**Histidine kinase (wspE), Pseudomonas aeruginosa**

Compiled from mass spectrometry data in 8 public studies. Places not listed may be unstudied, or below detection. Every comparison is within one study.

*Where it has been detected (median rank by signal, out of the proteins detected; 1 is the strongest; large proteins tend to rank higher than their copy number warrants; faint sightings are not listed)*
cultured cells (Pseudomonas aeruginosa with Pseudomonas phage WCHPA-P1) | no. 1100 of 3400 (1 study)
cultured cells | no. 1700 of 3800 (7 studies, 980 to 2600)
cultured cells (Pseudomonas aeruginosa with Pseudomonas phage phiKZ) | no. 1800 of 3300 (1 study)